**Homo sapiens SFRP2 (Secreted frizzled-related protein 2)**

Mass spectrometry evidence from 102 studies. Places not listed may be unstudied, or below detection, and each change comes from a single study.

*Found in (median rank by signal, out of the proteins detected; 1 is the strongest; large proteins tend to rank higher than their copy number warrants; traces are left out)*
• lens capsule: rank 62 of 680 (2 studies, 52 to 71)
• meninges: rank 330 of 3100 (1 study)
• anterior lens capsule: rank 600 of 5500 (1 study)
• carotid atherosclerotic plaque: rank 700 of 4400 (1 study)
• aqueous humor: rank 320 of 890 (4 studies, 180 to 590)
• pancreatic tumor: rank 1100 of 7600 (3 studies, 650 to 1400)
• carotid artery: rank 580 of 2200 (1 study)
• iPSC-derived cardiomyocyte differentiation culture: rank 890 of 4400 (1 study)
• iPSC-derived cardioids: rank 1000 of 4600 (1 study)
• vitreous humor: rank 380 of 640 (3 studies, 330 to 460)
• neural stem cell spheroids: rank 910 of 2600 (1 study)
• aortic valve: rank 1100 of 3800 (1 study)
• midbrain organoids: rank 1400 of 4400 (2 studies, 1200 to 1700)
• pancreatic stroma: rank 980 of 2000 (1 study)
• myospheres: rank 1200 of 2500 (1 study)
• pancreatic tumor stroma: rank 1100 of 1900 (1 study)
• induced pluripotent stem cells: rank 2400 of 7700 (15 studies, middle half 1900 to 2700)
• neural stem cells: rank 2700 of 8400 (2 studies, 2100 to 3400)
• brainstem organoids: rank 1600 of 3000 (1 study)
• embryoid bodies: rank 2600 of 7200 (1 study)
• femoral artery: rank 2000 of 3600 (1 study)
• stem cell-derived cardiomyocyte aggregates: rank 2300 of 4000 (1 study)
• neural progenitor cells: rank 3300 of 7500 (2 studies, 1500 to 5100)
• breast: rank 3200 of 6600 (2 studies, 2400 to 3900)
• telencephalic organoids: rank 3000 of 5900 (1 study)
• cortical organoids: rank 2600 of 4100 (2 studies, 2400 to 2800)
• iPSC-derived cardiomyocytes: rank 4300 of 11000 (1 study)
• lung tumor: rank 3500 of 6800 (2 studies, 3300 to 3700)
• iPS cells: rank 3600 of 7100 (2 studies, 2700 to 4400)
• choroid plexus organoids: rank 3400 of 6300 (1 study)
• breast tumor: rank 3500 of 6700 (1 study)
• embryonic stem cells: rank 3700 of 7100 (6 studies, 860 to 4700)
• NT2-D1 cells: rank 3100 of 4800 (1 study)
• exocrine pancreas parenchyma: rank 3500 of 5900 (1 study)
• H9 embryonic stem cells: rank 3100 of 4600 (1 study)
• bile duct: rank 3200 of 4600 (1 study)
• cerebral organoids: rank 4000 of 7200 (4 studies, 2700 to 4800)
• iPSC-derived midbrain dopaminergic neurons: rank 3900 of 6800 (2 studies, 3300 to 4500)
• iPSC-derived cardiac cells: rank 4000 of 6800 (1 study)
• synovial membrane: rank 4000 of 7000 (1 study)
• JJN-3 cells: rank 4500 of 8400 (1 study)
• lung: rank 4900 of 9800 (2 studies, 4200 to 5500)
• head and neck squamous cell carcinoma tumor: rank 4800 of 9200 (1 study)
• melanoma: rank 4300 of 7300 (1 study)
• pleura: rank 3800 of 5500 (1 study)
• ovarian tumor: rank 4600 of 7300 (1 study)
• iPSC-derived neuronal cells: rank 4700 of 7600 (1 study)
• colorectal tumor: rank 5700 of 10000 (1 study)
• BT-549 cells: rank 5000 of 7500 (1 study)
• iPSC-derived neural cells: rank 5400 of 8300 (1 study)

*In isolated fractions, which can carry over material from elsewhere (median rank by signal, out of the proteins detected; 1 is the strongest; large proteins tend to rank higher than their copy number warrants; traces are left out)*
• Man-13 embryonic stem cells, culture medium: rank 4 of 2300 (1 study)
• induced pluripotent stem cells, culture medium: rank 120 of 1600 (1 study)
• cerebral organoids, extracellular vesicles: rank 130 of 1300 (1 study)
• adipose-derived mesenchymal stromal cells, culture medium: rank 250 of 3700 (2 studies, 160 to 330)
• iPSC-derived cardiac fibroblast matrix, decellularized extracellular matrix: rank 630 of 5700 (1 study)
• endometrial tumor, extracellular vesicles: rank 260 of 900 (1 study)
• iPSC-derived astrocytes, extracellular vesicles: rank 950 of 3600 (1 study)

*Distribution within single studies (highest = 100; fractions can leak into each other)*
• induced pluripotent stem cells 100, embryoid bodies 79, foreskin fibroblasts 17
• induced pluripotent stem cells 100, RKO cells 14, HT-29 cells 14
• embryoid bodies 100, embryonic stem cells 27, foreskin fibroblasts 23
• embryonic stem cells 100, embryoid bodies 37, foreskin fibroblasts 28
• induced pluripotent stem cells 100

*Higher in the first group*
• surgically resected breast tissue from patients with triple-negative breast cancer; triple-negative breast tumor vs matched adjacent non-tumor tissue: 2.2x (n=9)
• normal human dermal fibroblasts cultured in vitro; conversion into adipocyte-like cells vs non-converted fibroblasts: quantified only in Adipocyte-like (n=6)
• conditioned medium of human DiFi colorectal cancer cells; 3D bioreactor vs 2D plate culture, exomeres: quantified only in Exomere 3D (n=3)
• conditioned medium of human DiFi colorectal cancer cells; 3D bioreactor vs 2D plate culture, supermeres: quantified only in Supermere 3D (n=3)
• embryoid bodies differentiated from human H9 embryonic stem cells vs human H9 embryonic stem cells; embryoid body differentiation vs undifferentiated stem cells: 3.5x (n=3)
• human induced pluripotent stem cells 201B7 vs human dermal fibroblasts HDF1388 in culture; iPSC 201B7 vs parental dermal fibroblasts: 25x (n=3)
• infrarenal abdominal aorta tissue from human adults; aneurysm tissue without thrombus vs control aorta: 8.6x (n=5)
• culture medium of human kidney PDGFRβ+ mesenchymal cells; TGF-β1 (24 h) vs untreated: 4.1x (n=3)
• culture medium of human kidney PDGFRβ+ mesenchymal cells; TGF-β1 (48 h) vs untreated: 6.4x (n=3)
• culture medium of human kidney PDGFRβ+ mesenchymal cells; TGF-β1 (72 h) vs untreated: 9.8x (n=3)
• culture medium of human kidney PDGFRβ+ mesenchymal cells; TGF-β1 (96 h) vs untreated: 12x (n=3)
• lung tissue of non-small cell lung cancer patients; lung tumor vs normal tumor-adjacent tissue: 3.6x (n=25)
• early-stage non-small cell lung cancer tumours; squamous cell carcinoma vs adenocarcinoma: 1.7x (n=32)
• 3D neural stem cell spheroids derived from human SBAD2 iPSCs by neural induction vs human SBAD2 induced pluripotent stem cells; day 21 neural stem cells vs day 0 iPSCs: quantified only in D21 control (n=5)
• human RD-ES Ewing sarcoma cells with doxycycline-inducible EWSR1-FLI1 shRNA; doxycycline-induced EWSR1-FLI1 knockdown vs untreated: 1.7x (n=3)
• human pluripotent stem cells differentiating into cerebral organoids; 4 days vs 0 min of differentiation: 2.4x (n=4)
• human pluripotent stem cells differentiating into cerebral organoids; 8 days vs 0 min of differentiation: 3.3x (n=4)

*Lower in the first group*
• 10-week cortical organoids differentiated from human induced pluripotent stem cells vs human induced pluripotent stem cells (UCLiOO017-A-1 line); cortical organoids (IDMA medium) vs undifferentiated iPSCs: quantified only in iPSC (n=3)
• embryoid bodies differentiated from human HS980 embryonic stem cells vs human HS980 embryonic stem cells; embryoid body differentiation vs undifferentiated stem cells: 2.7x (n=3)
• induced hepatocytes differentiated from human iPSCs in culture vs human induced pluripotent stem cells; induced hepatocytes vs iPSCs, both control: quantified only in iPSC control (n=5)
• human hiPSC-derived Ngn2-induced neurons vs human hiPSCs; Ngn2-induced neurons (18 days) vs hiPSCs: 11x (n=2)
• human iPSC-derived NGN2-induced glutamatergic neurons; differentiation time point 10 vs time point 1: 20x (n=2)
• H9 human embryonic stem cells differentiating into induced neurons by NGN2 induction; day 1 vs day 0 of neuronal differentiation: 3.5x (n=2)
• H9 human embryonic stem cells differentiating into induced neurons by NGN2 induction; day 2 vs day 0 of neuronal differentiation: 8.1x (n=2)
• H9 human embryonic stem cells differentiating into induced neurons by NGN2 induction; day 4 vs day 0 of neuronal differentiation: 11x (n=2)
• H9 human embryonic stem cells differentiating into induced neurons by NGN2 induction; day 6 vs day 0 of neuronal differentiation: 14x (n=2); this study has 3 more such comparisons
• human iPSC-derived cells carrying doxycycline-inducible NGN2, cultured feeder-free; day 7 of neuronal induction vs undifferentiated iPSCs: 40x (n=3)
• human iPSC-derived cells carrying doxycycline-inducible NGN2, cultured feeder-free; day 14 of neuronal induction vs undifferentiated iPSCs: 2.5x (n=3)
• human iPSC-derived endothelial cells vs human induced pluripotent stem cells; iPSC-derived endothelial cells (day 21) vs undifferentiated iPSCs: quantified only in iPSC (n=3)
• human KOLF2.1J iPSCs differentiated into neurons in culture; day 3 of neuronal differentiation vs undifferentiated iPSCs: 7.1x (n=5)
• human KOLF2.1J iPSCs differentiated into neurons in culture; day 14 of neuronal differentiation vs undifferentiated iPSCs: 66x (n=5)
• human NGN3-inducible iPSC-derived neurons (NGN3m line) differentiated in culture; day 1 vs day 0 of doxycycline-induced NGN3 differentiation: quantified only in Day 0 (n=3)
• human NGN3-inducible iPSC-derived neurons (NGN3m line) differentiated in culture; day 3 vs day 0 of doxycycline-induced NGN3 differentiation: quantified only in Day 0 (n=3)
• human NGN3-inducible iPSC-derived neurons (NGN3m line) differentiated in culture; day 5 vs day 0 of doxycycline-induced NGN3 differentiation: quantified only in Day 0 (n=3)
• human Ff-I01 iPSCs differentiated into hepatocyte-like cells in 2D culture; day 4 of differentiation vs day 0 iPSCs: 7.6x (n=2)
• human Ff-I01 iPSCs differentiated into hepatocyte-like cells in 2D culture; day 7 of differentiation vs day 0 iPSCs: 12x (n=3)
• human Ff-I01 iPSCs differentiated into hepatocyte-like cells in 2D culture; day 9 of differentiation vs day 0 iPSCs: 15x (n=3)
• human Ff-I01 iPSCs differentiated into hepatocyte-like cells in 2D culture; day 11 of differentiation vs day 0 iPSCs: 20x (n=3); this study has 3 more such comparisons
• conditioned culture medium of human Man-13 embryonic stem cells; E6 medium (no FGF2 or TGFβ, 48 h) vs E8 medium: 3.7x (n=4)
• human naive pluripotent stem cells differentiated in 2D culture toward trophectoderm; 2% DMSO vs N2B27 medium without DMSO: 3.9x

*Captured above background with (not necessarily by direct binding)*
• human cerebrospinal fluid peptides in the flow-through of mixed-mode anion exchange glycopeptide enrichment; nanoparticle set A enrichment vs no nanoparticles: quantified only in Nanoparticle A (n=2)
• human cerebrospinal fluid peptides in the flow-through of mixed-mode anion exchange glycopeptide enrichment; nanoparticle set B enrichment vs no nanoparticles: quantified only in Nanoparticle B (n=2)

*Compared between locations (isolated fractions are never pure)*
• Homo sapiens; fibroblasts vs iPSCs: 4.9x lower (n=3)
• Homo sapiens; foreskin fibroblasts vs HS980 embryonic stem cells: 3.5x lower (n=3)
• Homo sapiens; HT-29 cells vs iPSCs: 7.2x lower (n=3)
• Homo sapiens; HUVECs vs iPSCs: quantified only in iPSC (n=3)
• Homo sapiens; hiPS cells vs HEK293 cells, both carrying inducible KRAB-dCas9: 20x higher (n=3)
• Homo sapiens; RKO cells vs iPSCs: 6.9x lower (n=3)